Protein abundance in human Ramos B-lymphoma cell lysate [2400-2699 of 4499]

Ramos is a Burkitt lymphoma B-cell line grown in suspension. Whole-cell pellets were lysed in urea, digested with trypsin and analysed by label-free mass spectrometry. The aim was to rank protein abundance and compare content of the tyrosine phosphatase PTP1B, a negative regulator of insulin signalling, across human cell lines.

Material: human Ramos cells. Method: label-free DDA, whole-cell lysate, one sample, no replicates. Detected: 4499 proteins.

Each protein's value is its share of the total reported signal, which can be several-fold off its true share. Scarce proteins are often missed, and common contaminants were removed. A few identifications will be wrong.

| rank | gene | accession | name | abundance (ppm) |
| --- | --- | --- | --- | --- |
| 2400 | AP1S1 | P61966 | AP-1 complex subunit sigma-1A | 24 |
| 2401 | YTHDC1 | Q96MU7 | YTH domain-containing protein 1 | 24 |
| 2402 | TIMM9 | Q9Y5J7 | Mitochondrial import inner membrane translocase subunit Tim9 | 24 |
| 2403 | TOX4 | O94842 | TOX high mobility group box family member 4 | 24 |
| 2404 | ECHDC1 | Q9NTX5 | Ethylmalonyl-CoA decarboxylase | 24 |
| 2405 | PPIP5K2 | O43314 | Inositol hexakisphosphate and diphosphoinositol-pentakisphosphate kinase 2 | 24 |
| 2406 | EXOSC8 | Q96B26 | Exosome complex component RRP43 | 24 |
| 2407 | PTRHD1 | Q6GMV3 | Putative peptidyl-tRNA hydrolase PTRHD1 | 24 |
| 2408 | ICAM3 | P32942 | Intercellular adhesion molecule 3 | 24 |
| 2409 | HSDL2 | Q6YN16 | Hydroxysteroid dehydrogenase-like protein 2 | 24 |
| 2410 | CNOT7 | Q9UIV1 | CCR4-NOT transcription complex subunit 7 | 24 |
| 2411 | STAM2 | O75886 | Signal transducing adapter molecule 2 | 24 |
| 2412 | MAP1S | Q66K74 | Microtubule-associated protein 1S | 24 |
| 2413 | POLR1G | O15446 | DNA-directed RNA polymerase I subunit RPA34 | 24 |
| 2414 | MGME1 | Q9BQP7 | Mitochondrial genome maintenance exonuclease 1 | 24 |
| 2415 | KNTC1 | P50748 | Kinetochore-associated protein 1 | 24 |
| 2416 | NBN | O60934 | Nibrin | 24 |
| 2417 | CUL4A | Q13619 | Cullin-4A | 24 |
| 2418 | CDCA8 | Q53HL2 | Borealin | 24 |
| 2419 | IREB2 | P48200 | Iron-responsive element-binding protein 2 | 24 |
| 2420 | TRMT5 | Q32P41 | tRNA (guanine(37)-N(1))-methyltransferase | 24 |
| 2421 | PLXNB2 | O15031 | Plexin-B2 | 24 |
| 2422 | DHX29 | Q7Z478 | ATP-dependent RNA helicase DHX29 | 24 |
| 2423 | SHPK | Q9UHJ6 | Sedoheptulokinase | 24 |
| 2424 | ALDH3A2 | P51648 | Aldehyde dehydrogenase family 3 member A2 | 24 |
| 2425 | VAV1 | P15498 | Proto-oncogene vav | 24 |
| 2426 | PTGES2 | Q9H7Z7 | Prostaglandin E synthase 2 | 24 |
| 2427 | HACD3 | Q9P035 | Very-long-chain (3R)-3-hydroxyacyl-CoA dehydratase 3 | 24 |
| 2428 | ERAL1 | O75616 | GTPase Era, mitochondrial | 24 |
| 2429 | PPP3R1 | P63098 | Calcineurin subunit B type 1 | 24 |
| 2430 | RABIF | P47224 | Guanine nucleotide exchange factor MSS4 | 24 |
| 2431 | DDX56 | Q9NY93 | Probable ATP-dependent RNA helicase DDX56 | 24 |
| 2432 | EMD | P50402 | Emerin | 23 |
| 2433 | ZNF622 | Q969S3 | Cytoplasmic 60S subunit biogenesis factor ZNF622 | 23 |
| 2434 | TMX2 | Q9Y320 | Thioredoxin-related transmembrane protein 2 | 23 |
| 2435 | MLEC | Q14165 | Malectin | 23 |
| 2436 | PTEN | P60484 | Phosphatidylinositol 3,4,5-trisphosphate 3-phosphatase and dual-specificity protein phosphatase PTEN | 23 |
| 2437 | CHAC2 | Q8WUX2 | Glutathione-specific gamma-glutamylcyclotransferase 2 | 23 |
| 2438 | SYNRG | Q9UMZ2 | Synergin gamma | 23 |
| 2439 | ACTR1B | P42025 | Beta-centractin | 23 |
| 2440 | RBPJ | Q06330 | Recombining binding protein suppressor of hairless | 23 |
| 2441 | EFL1 | Q7Z2Z2 | Elongation factor-like GTPase 1 | 23 |
| 2442 | WDR54 | Q9H977 | WD repeat-containing protein 54 | 23 |
| 2443 | CMAS | Q8NFW8 | N-acylneuraminate cytidylyltransferase | 23 |
| 2444 | WDR55 | Q9H6Y2 | WD repeat-containing protein 55 | 23 |
| 2445 | SLC7A1 | P30825 | High affinity cationic amino acid transporter 1 | 23 |
| 2446 | FLYWCH2 | Q96CP2 | FLYWCH family member 2 | 23 |
| 2447 | GMPPA | Q96IJ6 | Mannose-1-phosphate guanylyltransferase regulatory subunit alpha | 23 |
| 2448 | IGF2R | P11717 | Cation-independent mannose-6-phosphate receptor | 23 |
| 2449 | GMNN | O75496 | Geminin | 23 |
| 2450 | SKIC2 | Q15477 | Superkiller complex protein 2 | 23 |
| 2451 | NTPCR | Q9BSD7 | Cancer-related nucleoside-triphosphatase | 23 |
| 2452 | MED4 | Q9NPJ6 | Mediator of RNA polymerase II transcription subunit 4 | 23 |
| 2453 | BCL10 | O95999 | B-cell lymphoma/leukemia 10 | 23 |
| 2454 | TTC5 | Q8N0Z6 | Tetratricopeptide repeat protein 5 | 23 |
| 2455 | ARRB2 | P32121 | Beta-arrestin-2 | 23 |
| 2456 | KGD4 | P82909 | Alpha-ketoglutarate dehydrogenase component 4 | 23 |
| 2457 | CHURC1 | Q8WUH1 | Protein Churchill | 23 |
| 2458 | CFL2 | Q9Y281 | Cofilin-2 | 23 |
| 2459 | CD47 | Q08722 | Leukocyte surface antigen CD47 | 23 |
| 2460 | DGLUCY | Q7Z3D6 | D-glutamate cyclase, mitochondrial | 23 |
| 2461 | ANKRD28 | O15084 | Serine/threonine-protein phosphatase 6 regulatory ankyrin repeat subunit A | 23 |
| 2462 | SCAMP2 | O15127 | Secretory carrier-associated membrane protein 2 | 23 |
| 2463 | ASAH1 | Q13510 | Acid ceramidase | 23 |
| 2464 | PPIL2 | Q13356 | RING-type E3 ubiquitin-protein ligase PPIL2 | 23 |
| 2465 | TFB2M | Q9H5Q4 | Dimethyladenosine transferase 2, mitochondrial | 23 |
| 2466 | LARP4B | Q92615 | La-related protein 4B | 23 |
| 2467 | CDKN2AIP | Q9NXV6 | CDKN2A-interacting protein | 23 |
| 2468 | MYO6 | Q9UM54 | Unconventional myosin-VI | 23 |
| 2469 | POLR2L | P62875 | DNA-directed RNA polymerases I, II, and III subunit RPABC5 | 23 |
| 2470 | HMGN1 | P05114 | Non-histone chromosomal protein HMG-14 | 23 |
| 2471 | PCYT1A | P49585 | Choline-phosphate cytidylyltransferase A | 23 |
| 2472 | GPATCH8 | Q9UKJ3 | G patch domain-containing protein 8 | 23 |
| 2473 | VPS33B | Q9H267 | Vacuolar protein sorting-associated protein 33B | 23 |
| 2474 | DHX37 | Q8IY37 | Probable ATP-dependent RNA helicase DHX37 | 23 |
| 2475 | BABAM1 | Q9NWV8 | BRISC and BRCA1-A complex member 1 | 22 |
| 2476 | MRPS12 | O15235 | Small ribosomal subunit protein uS12m | 22 |
| 2477 | CHAF1B | Q13112 | Chromatin assembly factor 1 subunit B | 22 |
| 2478 | ACTBL2 | Q562R1 | Beta-actin-like protein 2 | 22 |
| 2479 | UBL4A | P11441 | Ubiquitin-like protein 4A | 22 |
| 2480 | TFB1M | Q8WVM0 | Dimethyladenosine transferase 1, mitochondrial | 22 |
| 2481 | RNF40 | O75150 | E3 ubiquitin-protein ligase BRE1B | 22 |
| 2482 | EXOSC1 | Q9Y3B2 | Exosome complex component CSL4 | 22 |
| 2483 | ADD1 | P35611 | Alpha-adducin | 22 |
| 2484 | FXR2 | P51116 | RNA-binding protein FXR2 | 22 |
| 2485 | IKBKG | Q9Y6K9 | NF-kappa-B essential modulator | 22 |
| 2486 | MRPL43 | Q8N983 | Large ribosomal subunit protein mL43 | 22 |
| 2487 | DGKA | P23743 | Diacylglycerol kinase alpha | 22 |
| 2488 | CNOT9 | Q92600 | CCR4-NOT transcription complex subunit 9 | 22 |
| 2489 | DNAJC3 | Q13217 | DnaJ homolog subfamily C member 3 | 22 |
| 2490 | RBM19 | Q9Y4C8 | Probable RNA-binding protein 19 | 22 |
| 2491 | LTN1 | O94822 | E3 ubiquitin-protein ligase listerin | 22 |
| 2492 | ARL2BP | Q9Y2Y0 | ADP-ribosylation factor-like protein 2-binding protein | 22 |
| 2493 | HLA-B | P01889 | HLA class I histocompatibility antigen, B alpha chain | 22 |
| 2494 | MMAB | Q96EY8 | Corrinoid adenosyltransferase MMAB | 22 |
| 2495 | HMGN5 | P82970 | High mobility group nucleosome-binding domain-containing protein 5 | 22 |
| 2496 | VPS18 | Q9P253 | Vacuolar protein sorting-associated protein 18 homolog | 22 |
| 2497 | ATM | Q13315 | Serine-protein kinase ATM | 22 |
| 2498 | ALCAM | Q13740 | CD166 antigen | 22 |
| 2499 | PELO | Q9BRX2 | Protein pelota homolog | 22 |
| 2500 | STAU2 | Q9NUL3 | Double-stranded RNA-binding protein Staufen homolog 2 | 22 |
| 2501 | LAMP2 | P13473 | Lysosome-associated membrane glycoprotein 2 | 22 |
| 2502 | MRPS14 | O60783 | Small ribosomal subunit protein uS14m | 22 |
| 2503 | ACSL1 | P33121 | Long-chain-fatty-acid--CoA ligase 1 | 22 |
| 2504 | ADNP | Q9H2P0 | Activity-dependent neuroprotector homeobox protein | 22 |
| 2505 | DOCK8 | Q8NF50 | Dedicator of cytokinesis protein 8 | 22 |
| 2506 | NDUFAF2 | Q8N183 | NADH dehydrogenase [ubiquinone] 1 alpha subcomplex assembly factor 2 | 22 |
| 2507 | LPP | Q93052 | Lipoma-preferred partner | 22 |
| 2508 | UTP20 | O75691 | Small subunit processome component 20 homolog | 22 |
| 2509 | YY1 | P25490 | Transcriptional repressor protein YY1 | 22 |
| 2510 | DNAAF5 | Q86Y56 | Dynein axonemal assembly factor 5 | 22 |
| 2511 | TRIM25 | Q14258 | E3 ubiquitin/ISG15 ligase TRIM25 | 22 |
| 2512 | RBM34 | P42696 | RNA-binding protein 34 | 22 |
| 2513 | TAPBP | O15533 | Tapasin | 22 |
| 2514 | PPM1A | P35813 | Protein phosphatase 1A | 22 |
| 2515 | STAT2 | P52630 | Signal transducer and activator of transcription 2 | 22 |
| 2516 | MRPL3 | P09001 | Large ribosomal subunit protein uL3m | 21 |
| 2517 | UBE2J1 | Q9Y385 | Ubiquitin-conjugating enzyme E2 J1 | 21 |
| 2518 | PTP4A2 | Q12974 | Protein tyrosine phosphatase type IVA 2 | 21 |
| 2519 | SLBP | Q14493 | Histone RNA hairpin-binding protein | 21 |
| 2520 | ANKRD44 | Q8N8A2 | Serine/threonine-protein phosphatase 6 regulatory ankyrin repeat subunit B | 21 |
| 2521 | RALA | P11233 | Ras-related protein Ral-A | 21 |
| 2522 | NRBP1 | Q9UHY1 | Nuclear receptor-binding protein | 21 |
| 2523 | ISG15 | P05161 | Ubiquitin-like protein ISG15 | 21 |
| 2524 | LMNA | P02545 | Prelamin-A/C | 21 |
| 2525 | SPC25 | Q9HBM1 | Kinetochore protein Spc25 | 21 |
| 2526 | METTL13 | Q8N6R0 | eEF1A lysine and N-terminal methyltransferase | 21 |
| 2527 | PPP1R11 | O60927 | E3 ubiquitin-protein ligase PPP1R11 | 21 |
| 2528 | PEPD | P12955 | Xaa-Pro dipeptidase | 21 |
| 2529 | NUSAP1 | Q9BXS6 | Nucleolar and spindle-associated protein 1 | 21 |
| 2530 | MRPL16 | Q9NX20 | Large ribosomal subunit protein uL16m | 21 |
| 2531 | METTL5 | Q9NRN9 | rRNA N(6)-adenosine-methyltransferase METTL5 | 21 |
| 2532 | ZCCHC3 | Q9NUD5 | Zinc finger CCHC domain-containing protein 3 | 21 |
| 2533 | GSK3A | P49840 | Glycogen synthase kinase-3 alpha | 21 |
| 2534 | STRN3 | Q13033 | Striatin-3 | 21 |
| 2535 | CFAP20 | Q9Y6A4 | Cilia- and flagella-associated protein 20 | 21 |
| 2536 | MRPL18 | Q9H0U6 | Large ribosomal subunit protein uL18m | 21 |
| 2537 | SRA1 | Q9HD15 | Steroid receptor RNA activator 1 | 21 |
| 2538 | GABARAP | O95166 | Gamma-aminobutyric acid receptor-associated protein | 21 |
| 2539 | BIRC6 | Q9NR09 | Dual E2 ubiquitin-conjugating enzyme/E3 ubiquitin-protein ligase BIRC6 | 21 |
| 2540 | TRAPPC1 | Q9Y5R8 | Trafficking protein particle complex subunit 1 | 21 |
| 2541 | PIK3C3 | Q8NEB9 | Phosphatidylinositol 3-kinase catalytic subunit type 3 | 21 |
| 2542 | RPL35 | P42766 | Large ribosomal subunit protein uL29 | 21 |
| 2543 | SLC7A6OS | Q96CW6 | Probable RNA polymerase II nuclear localization protein SLC7A6OS | 21 |
| 2544 | SMC6 | Q96SB8 | Structural maintenance of chromosomes protein 6 | 21 |
| 2545 | COIL | P38432 | Coilin | 21 |
| 2546 | NELFB | Q8WX92 | Negative elongation factor B | 21 |
| 2547 | TIA1 | P31483 | Cytotoxic granule associated RNA binding protein TIA1 | 21 |
| 2548 | KIF3B | O15066 | Kinesin-like protein KIF3B | 21 |
| 2549 | OVCA2 | Q8WZ82 | Esterase OVCA2 | 21 |
| 2550 | HLA-C | P10321 | HLA class I histocompatibility antigen, C alpha chain | 21 |
| 2551 | COMMD3 | Q9UBI1 | COMM domain-containing protein 3 | 21 |
| 2552 | ELP3 | Q9H9T3 | Elongator complex protein 3 | 21 |
| 2553 | DHTKD1 | Q96HY7 | 2-oxoadipate dehydrogenase complex component E1 | 21 |
| 2554 | VPS16 | Q9H269 | Vacuolar protein sorting-associated protein 16 homolog | 21 |
| 2555 | MRPL57 | Q9BQC6 | Large ribosomal subunit protein mL63 | 21 |
| 2556 | FOXK1 | P85037 | Forkhead box protein K1 | 21 |
| 2557 | NDUFA13 | Q9P0J0 | NADH dehydrogenase [ubiquinone] 1 alpha subcomplex subunit 13 | 21 |
| 2558 | FAHD2A | Q96GK7 | Oxaloacetate tautomerase FAHD2A, mitochondrial | 21 |
| 2559 | DDX49 | Q9Y6V7 | Probable ATP-dependent RNA helicase DDX49 | 21 |
| 2560 | ARMC6 | Q6NXE6 | Armadillo repeat-containing protein 6 | 21 |
| 2561 | SMC5 | Q8IY18 | Structural maintenance of chromosomes protein 5 | 21 |
| 2562 | ACTR10 | Q9NZ32 | Actin-related protein 10 | 21 |
| 2563 | UBE2T | Q9NPD8 | Ubiquitin-conjugating enzyme E2 T | 21 |
| 2564 | XRN1 | Q8IZH2 | 5'-3' exoribonuclease 1 | 21 |
| 2565 | FMNL1 | O95466 | Formin-like protein 1 | 20 |
| 2566 | NABP2 | Q9BQ15 | SOSS complex subunit B1 | 20 |
| 2567 | GOLGA2 | Q08379 | Golgin subfamily A member 2 | 20 |
| 2568 | ADPRH | P54922 | ADP-ribosylhydrolase ARH1 | 20 |
| 2569 | VPS4A | Q9UN37 | Vacuolar protein sorting-associated protein 4A | 20 |
| 2570 | ATP5F1D | P30049 | ATP synthase F(1) complex subunit delta, mitochondrial | 20 |
| 2571 | NUGGC | Q68CJ6 | Nuclear GTPase SLIP-GC | 20 |
| 2572 | DDX51 | Q8N8A6 | ATP-dependent RNA helicase DDX51 | 20 |
| 2573 | SMG8 | Q8ND04 | Nonsense-mediated mRNA decay factor SMG8 | 20 |
| 2574 | EIF1AD | Q8N9N8 | Probable RNA-binding protein EIF1AD | 20 |
| 2575 | CAMK1D | Q8IU85 | Calcium/calmodulin-dependent protein kinase type 1D | 20 |
| 2576 | VCL | P18206 | Vinculin | 20 |
| 2577 | HMGCL | P35914 | Hydroxymethylglutaryl-CoA lyase, mitochondrial | 20 |
| 2578 | RPUSD2 | Q8IZ73 | Pseudouridylate synthase RPUSD2 | 20 |
| 2579 | SCAF11 | Q99590 | Protein SCAF11 | 20 |
| 2580 | ATG3 | Q9NT62 | Ubiquitin-like-conjugating enzyme ATG3 | 20 |
| 2581 | SYNE2 | Q8WXH0 | Nesprin-2 | 20 |
| 2582 | PDXDC1 | Q6P996 | Pyridoxal-dependent decarboxylase domain-containing protein 1 | 20 |
| 2583 | GNL3L | Q9NVN8 | Guanine nucleotide-binding protein-like 3-like protein | 20 |
| 2584 | EIPR1 | Q53HC9 | EARP and GARP complex-interacting protein 1 | 20 |
| 2585 | GSDMD | P57764 | Gasdermin-D | 20 |
| 2586 | RNF214 | Q8ND24 | RING finger protein 214 | 20 |
| 2587 | OARD1 | Q9Y530 | ADP-ribose glycohydrolase OARD1 | 20 |
| 2588 | LIN7C | Q9NUP9 | Protein lin-7 homolog C | 20 |
| 2589 | CISD2 | Q8N5K1 | CDGSH iron-sulfur domain-containing protein 2 | 20 |
| 2590 | SKA3 | Q8IX90 | Spindle and kinetochore-associated protein 3 | 20 |
| 2591 | YRDC | Q86U90 | Threonylcarbamoyl-AMP synthase | 20 |
| 2592 | MSH3 | P20585 | DNA mismatch repair protein Msh3 | 20 |
| 2593 | SCML2 | Q9UQR0 | Sex comb on midleg-like protein 2 | 20 |
| 2594 | FADD | Q13158 | FAS-associated death domain protein | 20 |
| 2595 | GALM | Q96C23 | Galactose mutarotase | 20 |
| 2596 | WDR36 | Q8NI36 | WD repeat-containing protein 36 | 20 |
| 2597 | SPAG7 | O75391 | Sperm-associated antigen 7 | 20 |
| 2598 | DCUN1D5 | Q9BTE7 | DCN1-like protein 5 | 20 |
| 2599 | DLG1 | Q12959 | Disks large homolog 1 | 20 |
| 2600 | FIS1 | Q9Y3D6 | Mitochondrial fission 1 protein | 20 |
| 2601 | ZHX2 | Q9Y6X8 | Zinc fingers and homeoboxes protein 2 | 19 |
| 2602 | BLNK | Q8WV28 | B-cell linker protein | 19 |
| 2603 | COA4 | Q9NYJ1 | Cytochrome c oxidase assembly factor 4 homolog, mitochondrial | 19 |
| 2604 | SAAL1 | Q96ER3 | Protein SAAL1 | 19 |
| 2605 | DDRGK1 | Q96HY6 | DDRGK domain-containing protein 1 | 19 |
| 2606 | MICAL1 | Q8TDZ2 | [F-actin]-monooxygenase MICAL1 | 19 |
| 2607 | CYP51A1 | Q16850 | Lanosterol 14-alpha demethylase | 19 |
| 2608 | CASP7 | P55210 | Caspase-7 | 19 |
| 2609 | EHMT2 | Q96KQ7 | Histone-lysine N-methyltransferase EHMT2 | 19 |
| 2610 | RASSF2 | P50749 | Ras association domain-containing protein 2 | 19 |
| 2611 | ARHGEF18 | Q6ZSZ5 | Rho guanine nucleotide exchange factor 18 | 19 |
| 2612 | WDR70 | Q9NW82 | WD repeat-containing protein 70 | 19 |
| 2613 | FRYL | O94915 | Protein furry homolog-like | 19 |
| 2614 | PANK4 | Q9NVE7 | 4'-phosphopantetheine phosphatase | 19 |
| 2615 | TRIAP1 | O43715 | TP53-regulated inhibitor of apoptosis 1 | 19 |
| 2616 | FAHD1 | Q6P587 | Oxaloacetate tautomerase FAHD1, mitochondrial | 19 |
| 2617 | SH2B2 | O14492 | SH2B adapter protein 2 | 19 |
| 2618 | TRIM33 | Q9UPN9 | E3 ubiquitin-protein ligase TRIM33 | 19 |
| 2619 | GTSE1 | Q9NYZ3 | G2 and S phase-expressed protein 1 | 19 |
| 2620 | NDUFS2 | O75306 | NADH dehydrogenase [ubiquinone] iron-sulfur protein 2, mitochondrial | 19 |
| 2621 | POLE | Q07864 | DNA polymerase epsilon catalytic subunit A | 19 |
| 2622 | INTS14 | Q96SY0 | Integrator complex subunit 14 | 19 |
| 2623 | GATB | O75879 | Glutamyl-tRNA(Gln) amidotransferase subunit B, mitochondrial | 19 |
| 2624 | NGLY1 | Q96IV0 | Peptide-N(4)-(N-acetyl-beta-glucosaminyl)asparagine amidase | 19 |
| 2625 | HDAC6 | Q9UBN7 | Protein deacetylase HDAC6 | 19 |
| 2626 | TEX10 | Q9NXF1 | Testis-expressed protein 10 | 19 |
| 2627 | MSTO1 | Q9BUK6 | Protein misato homolog 1 | 19 |
| 2628 | HEATR5B | Q9P2D3 | HEAT repeat-containing protein 5B | 19 |
| 2629 | CLPTM1L | Q96KA5 | Lipid scramblase CLPTM1L | 19 |
| 2630 | ERBIN | Q96RT1 | Erbin | 19 |
| 2631 | VPS28 | Q9UK41 | Vacuolar protein sorting-associated protein 28 homolog | 19 |
| 2632 | CREG1 | O75629 | Protein CREG1 | 19 |
| 2633 | DCAF13 | Q9NV06 | DDB1- and CUL4-associated factor 13 | 19 |
| 2634 | METTL1 | Q9UBP6 | tRNA (guanine-N(7)-)-methyltransferase | 19 |
| 2635 | AARS2 | Q5JTZ9 | Alanine--tRNA ligase, mitochondrial | 19 |
| 2636 | SPCS2 | Q15005 | Signal peptidase complex subunit 2 | 19 |
| 2637 | ATRIP | Q8WXE1 | ATR-interacting protein | 19 |
| 2638 | NDRG3 | Q9UGV2 | Protein NDRG3 | 19 |
| 2639 | INTS3 | Q68E01 | Integrator complex subunit 3 | 19 |
| 2640 | ERLIN2 | O94905 | Erlin-2 | 19 |
| 2641 | ZNF346 | Q9UL40 | Zinc finger protein 346 | 19 |
| 2642 | FLAD1 | Q8NFF5 | FAD synthase | 19 |
| 2643 | ANAPC4 | Q9UJX5 | Anaphase-promoting complex subunit 4 | 19 |
| 2644 | MAGOH | P61326 | Protein mago nashi homolog | 19 |
| 2645 | STX12 | Q86Y82 | Syntaxin-12 | 19 |
| 2646 | PHF10 | Q8WUB8 | PHD finger protein 10 | 19 |
| 2647 | TBC1D13 | Q9NVG8 | TBC1 domain family member 13 | 18 |
| 2648 | PBRM1 | Q86U86 | Protein polybromo-1 | 18 |
| 2649 | MTM1 | Q13496 | Myotubularin | 18 |
| 2650 | UPF3B | Q9BZI7 | Regulator of nonsense transcripts 3B | 18 |
| 2651 | SDF4 | Q9BRK5 | 45 kDa calcium-binding protein | 18 |
| 2652 | GCLM | P48507 | Glutamate--cysteine ligase regulatory subunit | 18 |
| 2653 | EML2 | O95834 | Echinoderm microtubule-associated protein-like 2 | 18 |
| 2654 | BRD2 | P25440 | Bromodomain-containing protein 2 | 18 |
| 2655 | VPS26B | Q4G0F5 | Vacuolar protein sorting-associated protein 26B | 18 |
| 2656 | GABPA | Q06546 | GA-binding protein alpha chain | 18 |
| 2657 | CFDP1 | Q9UEE9 | Craniofacial development protein 1 | 18 |
| 2658 | NAF1 | Q96HR8 | H/ACA ribonucleoprotein complex non-core subunit NAF1 | 18 |
| 2659 | HEATR1 | Q9H583 | HEAT repeat-containing protein 1 | 18 |
| 2660 | QSOX2 | Q6ZRP7 | Sulfhydryl oxidase 2 | 18 |
| 2661 | CDK12 | Q9NYV4 | Cyclin-dependent kinase 12 | 18 |
| 2662 | NAA20 | P61599 | N-alpha-acetyltransferase 20 | 18 |
| 2663 | LCMT1 | Q9UIC8 | Leucine carboxyl methyltransferase 1 | 18 |
| 2664 | ATL3 | Q6DD88 | Atlastin-3 | 18 |
| 2665 | ASCC1 | Q8N9N2 | Activating signal cointegrator 1 complex subunit 1 | 18 |
| 2666 | FKBP15 | Q5T1M5 | FK506-binding protein 15 | 18 |
| 2667 | QRICH1 | Q2TAL8 | Transcriptional regulator QRICH1 | 18 |
| 2668 | NLRP11 | P59045 | NACHT, LRR and PYD domains-containing protein 11 | 18 |
| 2669 | AAGAB | Q6PD74 | Alpha- and gamma-adaptin-binding protein p34 | 18 |
| 2670 | HTT | P42858 | Huntingtin | 18 |
| 2671 | SMYD5 | Q6GMV2 | Protein-lysine N-trimethyltransferase SMYD5 | 18 |
| 2672 | CHMP2A | O43633 | Charged multivesicular body protein 2a | 18 |
| 2673 | RP2 | O75695 | Protein XRP2 | 18 |
| 2674 | ATL2 | Q8NHH9 | Atlastin-2 | 18 |
| 2675 | L2HGDH | Q9H9P8 | L-2-hydroxyglutarate dehydrogenase, mitochondrial | 18 |
| 2676 | VAMP2 | P63027 | Vesicle-associated membrane protein 2 | 18 |
| 2677 | NADSYN1 | Q6IA69 | Glutamine-dependent NAD(+) synthetase | 18 |
| 2678 | CDK5RAP3 | Q96JB5 | CDK5 regulatory subunit-associated protein 3 | 18 |
| 2679 | GEMIN6 | Q8WXD5 | Gem-associated protein 6 | 18 |
| 2680 | DOHH | Q9BU89 | Deoxyhypusine hydroxylase | 18 |
| 2681 | HSBP1 | O75506 | Heat shock factor-binding protein 1 | 18 |
| 2682 | RABEP1 | Q15276 | Rab GTPase-binding effector protein 1 | 18 |
| 2683 | WAPL | Q7Z5K2 | Wings apart-like protein homolog | 18 |
| 2684 | SELENOF | O60613 | Selenoprotein F | 18 |
| 2685 | TMEM263 | Q8WUH6 | Transmembrane protein 263 | 18 |
| 2686 | CAPN7 | Q9Y6W3 | Calpain-7 | 18 |
| 2687 | UBE2B | P63146 | Ubiquitin-conjugating enzyme E2 B | 18 |
| 2688 | NOP53 | Q9NZM5 | Ribosome biogenesis protein NOP53 | 18 |
| 2689 | UBP1 | Q9NZI7 | Upstream-binding protein 1 | 18 |
| 2690 | TRAPPC2 | P0DI81 | Trafficking protein particle complex subunit 2 | 18 |
| 2691 | DBT | P11182 | Lipoamide acyltransferase component of branched-chain alpha-keto acid dehydrogenase complex, mitochondrial | 18 |
| 2692 | CREB1 | P16220 | Cyclic AMP-responsive element-binding protein 1 | 18 |
| 2693 | CARS2 | Q9HA77 | Probable cysteine--tRNA ligase, mitochondrial | 18 |
| 2694 | NOM1 | Q5C9Z4 | Nucleolar MIF4G domain-containing protein 1 | 18 |
| 2695 | WASHC5 | Q12768 | WASH complex subunit 5 | 18 |
| 2696 | POLR2J | P52435 | DNA-directed RNA polymerase II subunit RPB11-a | 18 |
| 2697 | ACBD6 | Q9BR61 | Acyl-CoA-binding domain-containing protein 6 | 18 |
| 2698 | RIOX1 | Q9H6W3 | Ribosomal oxygenase 1 | 18 |
| 2699 | CLGN | O14967 | Calmegin | 18 |